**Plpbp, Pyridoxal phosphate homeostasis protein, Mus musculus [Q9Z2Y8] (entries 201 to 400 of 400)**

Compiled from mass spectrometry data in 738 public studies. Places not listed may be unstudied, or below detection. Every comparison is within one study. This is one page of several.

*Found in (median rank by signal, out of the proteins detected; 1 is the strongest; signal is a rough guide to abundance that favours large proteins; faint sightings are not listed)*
- bone marrow neutrophils	#1500 of 4000 (3 studies, 1100 to 2200)
- liver-recruited macrophages	#1700 of 4600 (1 study)
- primary myoblasts	#1700 of 5000 (2 studies, 1000 to 2500)
- embryonic cerebral cortex	#1900 of 6200 (2 studies, 1700 to 2200)
- lung fibroblasts	#2100 of 7100 (1 study)
- intestinal epithelial cells	#2100 of 7300 (1 study)
- gastruloids	#1800 of 5000 (1 study)
- mesangial cells	#1500 of 3500 (1 study)
- LSK hematopoietic stem and progenitor cells	#970 of 1500 (1 study)
- NIH-3T3 cells	#1700 of 4900 (7 studies, 1400 to 2700)
- spinal cord stem cell cultures	#1700 of 4900 (1 study)
- RAW264.7 cells (Mus musculus with Streptococcus suis)	#1300 of 2800 (1 study)
- ileum	#2000 of 6100 (1 study)
- intestinal organoids	#1700 of 4600 (3 studies, 1200 to 1800)
- mixed forebrain culture	#1500 of 3300 (1 study)
- prostate	#1400 of 3100 (2 studies, 1300 to 1500)
- Purkinje cells	#1300 of 2600 (1 study)
- GT1-7 cells	#1600 of 3700 (1 study)
- 3T3-L1 adipocytes	#1400 of 3000 (1 study)
- embryo	#1900 of 5700 (1 study)
- E0771 cells	#2000 of 6000 (1 study)
- flexor digitorum brevis muscle	#1100 of 1700 (1 study)
- retinal progenitor cells	#1800 of 4700 (1 study)
- cytotoxic T cells	#2100 of 6600 (5 studies, 1900 to 2200)
- saliva	#1400 of 2700 (1 study)
- kidney (Mus musculus with Mouse kidney parvovirus)	#1200 of 2100 (1 study)
- pancreatic epithelial cells	#1900 of 5400 (1 study)
- glomerular endothelial cells	#1700 of 4000 (1 study)
- bone marrow monocytes	#1700 of 4100 (1 study)
- preMegE bone marrow progenitors	#1700 of 4200 (1 study)
- colon (Mus musculus with Citrobacter rodentium)	#1800 of 4700 (1 study)
- forepaw	#1600 of 3500 (1 study)
- fibroblasts	#2100 of 6400 (2 studies, 2100 to 2200)
- colon epithelial cells	#1800 of 4700 (5 studies, 1200 to 2100)
- pre-B cells	#1500 of 3000 (2 studies, 1000 to 1900)
- preCFU-E bone marrow progenitors	#1800 of 4400 (1 study)
- cancer-associated fibroblasts	#2000 of 5500 (1 study)
- blood basophils	#1600 of 3700 (1 study)
- somites	#2400 of 7500 (1 study)
- reticulocytes	#1200 of 1900 (1 study)
- AML12 cells	#1800 of 4100 (3 studies, 1400 to 2000)
- RIL-175 cells	#1200 of 1900 (1 study)
- Y1 cells	#1600 of 3400 (1 study)
- neocortex	#2000 of 5100 (1 study)
- inhibitory forebrain neurons	#1700 of 3800 (1 study)
- blood progenitor cells	#2600 of 8300 (1 study)
- spinal cord macrophages	#2600 of 8400 (1 study)
- head	#2200 of 5800 (1 study)
- anterior presomitic mesoderm	#2500 of 7500 (1 study)
- alveolar type 2 cells	#1800 of 3700 (1 study)
- cerebrospinal fluid	#1200 of 1800 (1 study)
- mini-oocytes	#2300 of 6000 (1 study)
- back skin	#1800 of 3600 (1 study)
- iKras PDAC cells	#2100 of 5100 (1 study)
- blastocyst	#2000 of 4400 (3 studies, 1200 to 2100)
- embryo head	#2600 of 7400 (1 study)
- osteoclasts	#1800 of 3400 (1 study)
- naive CD4+ T cells	#1800 of 3500 (2 studies, 1600 to 2000)
- mIMCD-3 cells	#2200 of 5100 (2 studies, 1200 to 3100)
- naive CD8+ T cells	#2100 of 4700 (2 studies, 1700 to 2500)
- morula	#2000 of 4300 (2 studies, 1700 to 2200)
- spermatogonia	#2400 of 5900 (2 studies, 1800 to 2900)
- lens	#1700 of 3100 (2 studies)
- Pfa1 cells	#2000 of 4100 (1 study)
- cardiac outflow tract	#2400 of 6200 (1 study)
- Hoxb8-derived neutrophils	#1900 of 3900 (1 study)
- retina	#2100 of 4500 (10 studies, middle half 1500 to 2400)
- neural stem cells	#2000 of 4000 (3 studies, 1300 to 2500)
- cortical GFP-negative cells	#2000 of 3900 (2 studies, 1900 to 2000)
- cortical neurons	#2400 of 5500 (7 studies, 1100 to 3300)
- cortical neurons (Mus musculus with West Nile virus)	#2200 of 4800 (1 study)
- superior mesenteric artery	#1600 of 2400 (1 study)
- Th2 cells	#2800 of 7200 (2 studies, 1700 to 3900)
- skin	#1700 of 2700 (3 studies, 1000 to 2100)
- posterior presomitic mesoderm	#2800 of 7400 (1 study)
- cecum	#2200 of 4200 (1 study)
- liver endothelial cells	#2100 of 4100 (1 study)
- sperm	#2300 of 4600 (2 studies, 2100 to 2500)
- calvaria	#2300 of 4600 (1 study)
- fetal liver HSPCs	#2100 of 3800 (1 study)
- forebrain excitatory neurons	#2400 of 4700 (1 study)
- activated splenocytes	#2600 of 5000 (1 study)
- kidney medullary cells	#2400 of 4200 (1 study)
- lung neutrophils	#2400 of 4000 (2 studies, 2100 to 2600)
- tenocytes	#3000 of 6200 (1 study)
- T-cell blasts	#2500 of 4100 (1 study)
- granulosa cells	#2200 of 3200 (1 study)
- KPK cells	#2400 of 3700 (1 study)
- blood myeloid cells	#3100 of 6000 (1 study)
- mammary xenograft tumor (Homo sapiens with Mus musculus)	#3700 of 8100 (1 study)
- B16-F10 cells	#4000 of 7400 (1 study)

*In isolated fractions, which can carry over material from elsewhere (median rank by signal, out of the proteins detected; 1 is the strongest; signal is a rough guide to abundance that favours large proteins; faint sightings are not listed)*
- kidney, nuclear extract	#260 of 7200 (1 study)
- triceps brachii muscle, soluble fraction	#140 of 720 (1 study)
- heart, mitochondria	#260 of 2200 (2 studies, 230 to 290)
- liver, mitochondria	#290 of 1800 (4 studies, 130 to 470)
- kidney, mitochondria	#230 of 1100 (2 studies, 150 to 310)
- hippocampus, cytosol	#680 of 7800 (1 study)
- cerebral cortex, cytosol	#700 of 8200 (1 study)
- MIN6 cells, culture medium	#260 of 1100 (1 study)
- liver, nuclear extract	#660 of 6500 (1 study)
- bone marrow, cytoplasm	#730 of 7300 (1 study)
- gonadal white adipocytes, culture medium	#740 of 6900 (1 study)
- mesothelial cells, cytosol	#580 of 4200 (1 study)
- C2C12 cells, cytoplasm	#780 of 6900 (1 study)
- liver, post-nuclear supernatant	#600 of 3800 (1 study)
- lung, nuclear extract	#880 of 7400 (1 study)
- primary hepatocytes, culture medium	#550 of 2900 (1 study)
- brain, mitochondria	#600 of 3100 (1 study)
- liver, cytoplasm	#960 of 6600 (1 study)
- cerebral cortex, synaptosomes	#1100 of 6400 (2 studies, 930 to 1200)
- mesothelial cells, membranes	#1100 of 6000 (1 study)
- skeletal muscle, soluble fraction	#760 of 3100 (1 study)
- heart, membranes	#970 of 4900 (1 study)
- cortical neuron neurites, neurites	#960 of 4500 (1 study)
- stem cells, chromatin	#930 of 4300 (1 study)
- hepatic stellate cells, cytosol	#840 of 3100 (1 study)
- bone marrow, membranes	#1400 of 8500 (1 study)
- brain microvessels, microvascular fragments	#1500 of 9100 (1 study)
- hippocampus, synaptosomes	#1100 of 5000 (3 studies, 800 to 1200)
- astrocytes, culture medium	#950 of 3400 (1 study)
- bone marrow neutrophils, neutrophil extracellular traps	#1200 of 4600 (1 study)
- gastrocnemius muscle, soluble fraction	#1100 of 4300 (1 study)
- brown adipose tissue, mitochondria	#1200 of 4300 (1 study)
- cortical neuron soma, soma	#1400 of 5800 (1 study)
- inferior colliculus, synaptosome-enriched P2 fraction	#1400 of 4700 (1 study)
- cerebral cortex, synaptoneurosomes	#1900 of 8600 (1 study)
- striatum, synaptosomes	#1900 of 7800 (1 study)

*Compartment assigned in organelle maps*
- mitochondrion	cortical neurons
- cytoplasm	liver
- cytosol	RAW264.7 cells

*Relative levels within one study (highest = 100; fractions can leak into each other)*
- kidney mitochondria 100, liver mitochondria 57, heart mitochondria 17, brown adipose tissue mitochondria 8
- left ventricle 100, right ventricle 93, right atrium 46, left atrium 27
- kidney 100, spleen 35, lung 20, thymus 14
- blastocyst 100, morula 71, 8-cell embryo 65, 4-cell embryo 34, down to late 1-cell embryo 15
- kidney 100, liver 94, brain 57
- heart 100, kidney 78, skeletal muscle 47, brain 42, down to bone marrow 17
- dorsal spinal cord 100, sciatic nerve 94, paw skin 38, dorsal root ganglion 38
- fractions of neural stem cells: cytosol 100, whole 60, nucleus 19
- fractions of 4T1 cells: motile vesicles 100, blebbisomes 32, large extracellular vesicles 16, small extracellular vesicles 16, down to 2800 g pellet 10

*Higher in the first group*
- mouse oocytes and preimplantation embryos | 8-cell embryo vs 4-cell embryo | 1.9x (n=3)
- splenic CD23+ B cells from mice, purified and stimulated in vitro | TLR9 ligand added vs none, in wild-type B cells stimulated with anti-IgM and anti-CD40 | 1.4x (n=4)
- splenic CD23+ B cells from mice, purified and stimulated in vitro | TLR9 ligand added vs none, in Rock1 knockout B cells stimulated with anti-IgM and anti-CD40 | 1.6x (n=4)
- blastocysts from C57BL/6J female x PWK/PhJ male mice, cultured in vitro from 8-cell embryos vs full-grown oocytes of C57BL/6J female mice | blastocyst vs full-grown oocyte | 4.4x (n=2)
- brain of C57BL/6J mice | 4 weeks vs 1 week of age | 2.2x (n=9)
- cultured mouse cells with mutant ZNG1 vs cultured mouse cells with wild-type ZNG1 | ZNG1 mutant vs wild type, both with Beng50 | 1.6x (n=4)
- immortalized mouse embryonic fibroblasts | Clpp knockout plus Lonp1 knockdown vs control | 1.7x (n=3)
- heart of young mice | cardiac-specific Cox10 knockout vs wild type | 1.4x (n=5)
- kidney of C57BL/6J mice | 4 weeks vs 1 week of age | 2.7x (n=10)
- liver of C57BL/6J mice | 4 weeks vs 1 week of age | 2x (n=10)
- cultured primary mouse mast cells | IL-4 and IL-33 vs untreated | 1.5x (n=4)
- cultured primary mouse mast cells | IgE, IL-4 and IL-33 vs untreated | 1.7x (n=4)
- matrix vesicles isolated from extracellular matrix of MC3T3-E1 mouse osteoblast cultures | day 21 vs day 7 of osteogenic differentiation | 2x (n=3)
- oocyte-like cells (mini-oocytes) induced in culture from mouse embryonic stem cells vs fully grown oocytes collected from ovaries of mice | 4F mini-oocytes (day 21) vs in vivo fully grown oocytes | 3.2x (n=3)
- oocyte-like cells (mini-oocytes) induced in culture from mouse embryonic stem cells vs fully grown oocytes collected from ovaries of mice | 8F mini-oocytes (day 21) vs in vivo fully grown oocytes | 5.8x (n=3)
- mouse NIH-3T3 fibroblasts | valinomycin vs vehicle | 1.8x (n=3)
- sorted male germ cells from mouse testis | early diplotene vs late pachytene spermatocytes | 1.5x (n=3)
- subcutaneous white adipose tissue of male C57BL/6J mice | cold (5 °C) vs thermoneutral (30 °C), 3 weeks | 1.6x (n=5)

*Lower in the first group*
- primary B cells from mouse lymph nodes, activated in culture | LPS + IL-4 stimulation vs naive | 1.8x (n=3)
- primary B cells from mouse lymph nodes | activated vs naive | 1.5x (n=3)
- B cells purified from lymph nodes of adult C57BL/6 mice | anti-CD40 + IL-4 (40 h) vs naive | 2x (n=3)
- B cells purified from lymph nodes of adult C57BL/6 mice | anti-IgM (40 h) vs naive | 2x (n=3)
- B cells purified from lymph nodes of adult C57BL/6 mice | anti-IgM + anti-CD40 (40 h) vs naive | 2.5x (n=3)
- B cells purified from lymph nodes of adult C57BL/6 mice | anti-IgM + anti-CD40 + IL-4 (40 h) vs naive | 2.5x (n=3)
- B cells purified from lymph nodes of adult C57BL/6 mice | anti-IgM + IL-4 (40 h) vs naive | 2.3x (n=3)
- sorted CD45-intermediate B220-intermediate IgM-negative pro- and pre-B cell precursors from bone marrow of mice | leukemia with homozygous mutant IL7R vs control pro/pre-B cells | 1.5x (n=3)
- CD8+ T cells from wild-type mice | CD3/CD28 stimulation for 48 h vs not stimulated, Foxk1 knockout | 1.6x (n=4)
- EpCAM+ colonic epithelial cells sorted from distal colon of C57BL/6 mice | wild-type C. rodentium-attached cells (6 dpi) vs uninfected | 1.5x (n=3)
- EpCAM+ colonic epithelial cells sorted from distal colon of C57BL/6 mice | CRM12 C. rodentium-attached cells (6 dpi) vs uninfected | 1.4x (n=3)
- mouse embryonic fibroblasts and early iPSC colonies during reprogramming with Yamanaka factors | CYLD-deficient vs wild-type, day 4 of reprogramming | 1.6x (n=3)
- mouse embryonic stem cells (E14TG2a) differentiated towards epiblast-like cells | 48 h of epiblast-like cell induction vs untreated | 1.6x (n=4)
- mouse embryonic stem cell-derived gastruloids | 120 h vs 0 h | 1.5x (n=3)
- Percoll-purified mitochondria from hearts of mice | Mterf4 knockout vs control | 1.7x (n=4)
- intestinal epithelial cells isolated from the colon of mice | wild-type Citrobacter rodentium infection vs uninfected | 1.4x (n=2)
- kidney of adult mice | unilateral ureteral obstruction vs sham operation | 2.6x (n=5)
- liver of male C57BL/6 mice | CCl4 vs olive oil control | 1.4x (n=3)
- right ventricle of mice | Pkp2 conditional knockout vs control | 1.3x (n=5)
- right ventricle of adult mice | high-fat diet, L-NAME and chronic hypoxia vs standard chow diet | 1.5x (n=4)

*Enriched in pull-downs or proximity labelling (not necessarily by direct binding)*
- streptavidin pull-downs from L3-L5 dorsal root ganglia of adult mice fed biotin water | Advillin-Cre TurboID vs Cre-negative control, both given biotin water | quantified only in TurboID neurons (n=8)

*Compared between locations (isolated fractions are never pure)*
- extracellular vesicles from mouse 4T1 breast cancer cells | MoVes vs small EVs | 6.8x higher (n=3)
- extracellular vesicles from mouse 4T1 breast cancer cells | MoVes vs large EVs | 5.2x higher (n=3)
- Mus musculus | isolated brain endothelial cells vs full brain tissue | 1.7x lower (n=4)
- Mus musculus | dorsal spinal cord vs dorsal root ganglia | 2.7x higher (n=6)
- Mus musculus mitochondria | heart vs brown adipose tissue | 2.1x higher (n=5)
- Mus musculus mitochondria | heart vs skeletal muscle mitochondria, fed | 2.1x higher (n=5)
- Mus musculus | kidney vs brain | 1.7x higher (n=2)
- Mus musculus nuclear extract | kidney vs liver, ZT4 | 2.8x higher (n=3)
- Mus musculus nuclear extract | kidney vs liver, ZT7 | 2.4x higher (n=3)
- heart tissue of mice | left atrium vs left ventricle | 3.2x lower (n=3)
- Mus musculus mitochondria | liver vs heart | 3x higher (n=5)
- Mus musculus | liver vs brain | 1.6x higher (n=2)
- Mus musculus | lung vs kidney | 5.7x lower (n=3)
- Mus musculus nuclear extract | lung vs liver, ZT10 | 2.8x lower (n=3)
- mouse neural stem cells | nucleus vs whole cell input | 3.2x lower (n=4)
- mouse neural stem cells | nucleus vs cytosol | 5.4x lower (n=4)
- Mus musculus | sorted mast cells vs total peritoneal exudate cells | 1.7x higher (n=6)
- Mus musculus | pDC vs cDC1 | 1.7x lower (n=4)
- Mus musculus | outer nuclear layer vs photoreceptor segments, in control mice | 1.5x higher (n=6)
- heart tissue of mice | right atrium vs right ventricle | 2x lower (n=3)
- Mus musculus | thymus vs spleen | 2.9x lower (n=3)

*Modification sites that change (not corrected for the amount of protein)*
- Y252 phosphotyrosine (Q9Z2Y8): mouse NMuMG mammary epithelial cells stably expressing the indicated construct | Fgfr2 lacking exon 18 vs full-length Fgfr2 | 1.7x higher (n=3)